== ELL-associated factor 1 (EAF1), Homo sapiens ==

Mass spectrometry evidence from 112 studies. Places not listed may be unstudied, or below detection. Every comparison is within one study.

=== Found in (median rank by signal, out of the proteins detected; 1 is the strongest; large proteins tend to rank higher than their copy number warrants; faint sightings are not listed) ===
pancreatic cancer cells	#2500 of 6300 (1 study)
lymphoma cell lines	#3300 of 9100 (1 study)
LS174T cells	#3100 of 6000 (1 study)
MDA-MB-231-LM2 cells	#3100 of 5600 (1 study)
OKF6/TERT1 cells	#2600 of 4100 (1 study)
Huh7 cells (Homo sapiens with MERS coronavirus)	#3400 of 6900 (1 study)
Huh7 cells (Homo sapiens with SARS coronavirus)	#3300 of 6500 (1 study)
Ramos cells	#3500 of 6800 (1 study)
T47D cells	#3200 of 5600 (1 study)
BeWo b30 cells	#2700 of 4000 (1 study)
MDA-MB-231 cells	#3500 of 6600 (2 studies, 2500 to 4600)
LNCaP AI cells	#3600 of 6700 (1 study)
K562 cells	#3700 of 7100 (6 studies, 2200 to 5600)
NT2-D1 cells	#3200 of 5000 (1 study)
fibroblasts	#4000 of 7600 (1 study)
SEM cells	#4200 of 8100 (1 study)
pericytes (Homo sapiens with Severe acute respiratory syndrome coronavirus 2)	#3700 of 6500 (1 study)
H460 cells	#3800 of 6500 (1 study)
soleus muscle	#3600 of 5800 (1 study)
SCaBER cells	#3500 of 5400 (1 study)
embryoid bodies	#4000 of 7200 (1 study)
SUM159PT cells	#3800 of 6400 (3 studies, 3700 to 4300)
Hep3B2.1-7 cells	#3900 of 6600 (1 study)
pericytes (Homo sapiens with Human immunodeficiency virus 1 with Severe acute respiratory syndrome coronavirus 2)	#3900 of 6500 (1 study)
Merkel cell carcinoma xenograft tumor (Homo sapiens with Mus musculus)	#5100 of 11000 (1 study)
MV4-11 cells	#4500 of 8400 (2 studies, 3700 to 5300)
Huh7 cells	#4400 of 8200 (5 studies, 3000 to 6700)
SNU-C5 cells (Homo sapiens with Escherichia coli)	#4700 of 9100 (1 study)
RKO cells	#4200 of 7100 (4 studies, 2400 to 4900)
Flp-In T-REx 293 cells	#4600 of 8300 (1 study)
SNU-C5 cells	#4500 of 8000 (1 study)
induced pluripotent stem cells	#4500 of 7700 (4 studies, 3700 to 5000)
SK-BR-3 cells	#3800 of 5700 (2 studies, 3800 to 3900)
SK-N-BE(2) cells	#4500 of 7600 (1 study)
SW480 cells	#4600 of 7900 (1 study)
MDA-MB-468 cells	#3900 of 5600 (1 study)
Jurkat cells	#4600 of 7600 (6 studies, 3700 to 5400)
HEK293 cells	#4700 of 8100 (7 studies, 1300 to 6300)
hESC-derived organoids	#4500 of 7200 (1 study)
SW620 cells	#4700 of 7900 (1 study)
HL-60 cells	#4100 of 5900 (1 study)
cervical squamous cell carcinoma cells	#4300 of 6300 (1 study)
HEK293T cells	#4700 of 7600 (7 studies, 2400 to 6000)
HT-29 cells	#4500 of 6800 (1 study)
JJN-3 cells	#5000 of 8400 (1 study)
RC-K8 cells	#4800 of 7800 (1 study)
HCT116 cells	#5000 of 8300 (5 studies, 3900 to 6000)
prostate cancer cells	#5400 of 9600 (1 study)
pericytes	#4400 of 6500 (1 study)
MM.1S cells	#4600 of 6900 (2 studies, 4600 to 4700)
AML cells	#4600 of 6600 (1 study)
BLM cells	#5000 of 7700 (1 study)
A375 cells	#5100 of 8100 (3 studies, 4900 to 5300)
SK-MEL-147 cells	#5100 of 8000 (1 study)
NCI-H2030 cells	#5100 of 7900 (1 study)
iPSC-derived cardiomyocytes	#6000 of 11000 (1 study)
GSC456 glioblastoma stem cells	#4900 of 7000 (1 study)
LPS141 cells	#5300 of 8200 (1 study)
NCI-H1568 cells	#4900 of 7200 (1 study)
SK-MEL-2 cells	#5200 of 8000 (1 study)
HepG2 cells	#5200 of 7800 (5 studies, 3200 to 5600)
embryonic stem cells	#5700 of 9200 (2 studies, 5200 to 6200)
U2OS cells	#5300 of 8100 (2 studies, 5300 to 5400)
SH-SY5Y cells	#5800 of 9400 (3 studies, 4200 to 5800)
Flp-In 293 cells	#5200 of 7700 (1 study)
LP-1 cells	#5400 of 8100 (1 study)
NCI-H1975 cells	#5400 of 7900 (1 study)
SK-MEL-28 cells	#6300 of 11000 (1 study)
PSN1 cells	#5800 of 8900 (1 study)
MCF7 cells	#5500 of 8000 (4 studies, 3000 to 5800)
foreskin fibroblasts	#5900 of 8800 (1 study)
BT-20 cells	#5700 of 8100 (1 study)
NCI-H929 cells	#5900 of 8500 (1 study)
MAST109 cells	#6100 of 8700 (1 study)
IMR-90 cells	#6100 of 8800 (1 study)
kidney tubular epithelial cells	#6300 of 9200 (1 study)
colorectal tumor	#6800 of 10000 (1 study)

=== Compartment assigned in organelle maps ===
nucleus	NCI-H1568 cells, NCI-H1975 cells, NCI-H2009 cells, Flp-In 293 cells

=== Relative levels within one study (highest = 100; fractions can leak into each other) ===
haematopoietic and lymphoid cancer cell lines 100, prostate cancer cell lines 97, esophagus cancer cell lines 82, urinary tract cancer cells 75, down to thyroid cancer cells 44

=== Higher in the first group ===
gemcitabine (20 nM, 24 h) vs untreated — human A375 melanoma cells — 2x (n=3)
SARS-CoV-2 infection vs mock — primary human brain astrocytes cultured from healthy cortical tissue — 1.3x (n=3)
HIV-1 and SARS-CoV-2 co-infection vs mock — primary human brain astrocytes cultured from healthy cortical tissue — 1.4x (n=3)
EBV infection (2 days) vs uninfected — primary B cells isolated from human peripheral blood and cultured — 1.9x (n=3)
EBV infection (4 days) vs uninfected — primary B cells isolated from human peripheral blood and cultured — 1.7x (n=3)
EBV infection (7 days) vs uninfected — primary B cells isolated from human peripheral blood and cultured — 1.7x (n=3)
EBV infection (14 days) vs uninfected — primary B cells isolated from human peripheral blood and cultured — 1.9x (n=3)
EBV infection (28 days) vs uninfected — primary B cells isolated from human peripheral blood and cultured — 1.9x (n=3)
covalent PIN1 inhibitor CL41 vs DMSO — cultured human cells — 1.5x (n=2)
hypoxia (1% O2, 1 week) vs normoxia (21% O2) — human HEK293 wild-type cells — 1.7x (n=3)
elesclomol with CuCl2 vs vehicle (DMSO) — human HT-1080 fibrosarcoma cells — 1.9x (n=3)
day 13 of differentiation vs day 0 iPSCs — human Ff-I01 iPSCs differentiated into hepatocyte-like cells in 2D culture — 1.5x (n=3)
day 21 of differentiation vs day 0 iPSCs — human Ff-I01 iPSCs differentiated into hepatocyte-like cells in 2D culture — 4.5x (n=3)
chronic BRAF-inhibitor resistant vs parental, both DMSO-treated — human K029A melanoma cells — 1.6x (n=3)
5 uM brequinar (7 days) vs DMSO — human PaTu-8902 pancreatic cancer cells — 1.4x (n=3)
DON plus prostratin vs untreated — human U1 promonocytic cells latently infected with HIV-1 — 1.4x (n=3)

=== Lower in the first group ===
cortical organoids (IDMA medium) vs undifferentiated iPSCs — 10-week cortical organoids differentiated from human induced pluripotent stem cells vs human induced pluripotent stem cells (UCLiOO017-A-1 line) — quantified only in iPSC (n=3)
5 µM FRB44 vs untreated — patient-derived GNS166 glioma stem cells cultured as adherent neural stem cell cultures — 2.2x (n=4)
5 µM FRB56 vs untreated — patient-derived GNS166 glioma stem cells cultured as adherent neural stem cell cultures — 2.2x (n=4)
YRDC knockdown vs control knockdown, both in high threonine medium — human GSC456 glioblastoma stem cells — 1.3x (n=4)
gefitinib-resistant HCC827/GR vs parental HCC827 — human HCC827 lung adenocarcinoma cells — quantified only in HCC827 parental (n=3)
cycloheximide (100 µg/ml, 24 h) vs DMSO — human HEK293 cells — 1.3x (n=3)
Torin2 (24 h) vs DMSO — human HMC3 microglial cells — 1.5x (n=3)
day 7 of neuronal induction vs undifferentiated iPSCs — human iPSC-derived cells carrying doxycycline-inducible NGN2, cultured feeder-free — 2.4x (n=3)
day 14 of neuronal induction vs undifferentiated iPSCs — human iPSC-derived cells carrying doxycycline-inducible NGN2, cultured feeder-free — 2.1x (n=3)
day 17 of differentiation vs day 0 — human induced pluripotent stem cells differentiated into keratinocytes in culture — 1.5x (n=5)
compound T (48 h) vs DMSO — human LNCaP cells — 2.1x (n=3)
palbociclib (7 days) vs DMSO, in serum-containing medium — human MDA-MB-231 breast cancer cells — 1.5x (n=2)
ALKAL2 with lorlatinib vs ALKAL2 alone, 24 h — human NB1 neuroblastoma cells — 1.3x (n=2)
DOT1L inhibitor plus EZH2 inhibitor vs DMSO — human OCI-Ly18 diffuse large B cell lymphoma cells — 1.5x (n=4)
RMC-7977 (168 h) vs DMSO — human PANC-1 pancreatic cancer cells — 1.6x (n=3)
compound T (48 h) vs DMSO — human PC3 cells — 1.9x (n=3)

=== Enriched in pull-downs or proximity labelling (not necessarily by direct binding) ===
TTC33-EGFP pull-down vs non-tagged control — anti-GFP pull-downs from human HEK293-derived cells — quantified only in TTC33-EGFP (n=3)
NS5 BioID vs negative control — BioID proximity-labelled proteins from human T-REx HEK293 cells — 23x (n=4)
TurboID-Δ133p53β pull-down vs TurboID alone — streptavidin pull-downs from human U2OS Flp-In T-REx cells expressing TurboID fusions, induced with tetracycline for 24 h — quantified only in Δ133p53β (n=3)

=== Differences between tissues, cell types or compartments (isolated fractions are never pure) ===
nucleus vs cytosol, resting cells — Homo sapiens CD4+ T cells — 1.7x higher (n=3)

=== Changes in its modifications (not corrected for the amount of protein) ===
S158 phosphorylation (Q96JC9): differentiated adipocytes (solvent) vs preadipocytes — differentiated human SGBS adipocytes at day 12 vs human SGBS preadipocytes — 1.5x lower (n=4)
S165 phosphorylation (Q96JC9): 500 nM HSND80 (24 h) vs DMSO — human MDA-MB-231 breast cancer cells — 2.2x higher (n=4)
S29 phosphorylation (Q96JC9): cisplatin for 24 h vs untreated, V5-CT45 cells — human OVCAR5 ovarian cancer cells — quantified only in CT45 untreated (n=4)
S41 phosphorylation (Q96JC9): 10% serum (10 min) vs untreated — human BT-474 cells — 6.8x lower (n=4)